Title: Arabidopsis thaliana V-type proton ATPase subunit d2 (VHA-d2)

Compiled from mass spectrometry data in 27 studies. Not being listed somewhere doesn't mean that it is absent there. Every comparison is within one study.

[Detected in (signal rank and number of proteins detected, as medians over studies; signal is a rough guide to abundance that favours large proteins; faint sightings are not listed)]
  root | #850 of 5700 (6 studies, 390 to 4600)
  seed | #990 of 7800 (1 study)
  cell suspension culture | #920 of 4800 (1 study)
  seedling | #1400 of 3800 (10 studies, middle half 1300 to 1700)
  mature pollen | #1400 of 3700 (1 study)
  seedling (Arabidopsis thaliana with Actinacidiphila cocklensis) | #1100 of 2400 (1 study)
  seedling (Arabidopsis thaliana with Actinacidiphila bryophytorum) | #1200 of 2400 (1 study)
  shoot | #1600 of 4100 (4 studies, 680 to 2200)
  leaf | #1700 of 2600 (1 study)
  whole plant | #2500 of 4800 (4 studies, 820 to 6500)

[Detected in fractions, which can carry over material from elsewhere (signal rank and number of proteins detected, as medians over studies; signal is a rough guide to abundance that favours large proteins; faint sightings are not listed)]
  root, plasma membrane | #48 of 4800 (1 study)
  cultured cells, clathrin-coated vesicles | #110 of 3400 (1 study)

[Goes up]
  seedlings of Arabidopsis thaliana Col-0 | 150 mM NaCl for 2 days vs untreated, in Col-0 | 2-fold (n=3)
  6-day-old Arabidopsis thaliana Col-0 seedlings | lincomycin vs untreated, in Col-0 | 1.5-fold (n=3)

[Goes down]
  Arabidopsis thaliana plants | carbon starvation vs control with carbon, in atg7 knockout | 1.8-fold (n=4)
  Arabidopsis thaliana plants | carbon starvation vs control with carbon, in atg8 nine-gene mutant | 1.7-fold (n=4)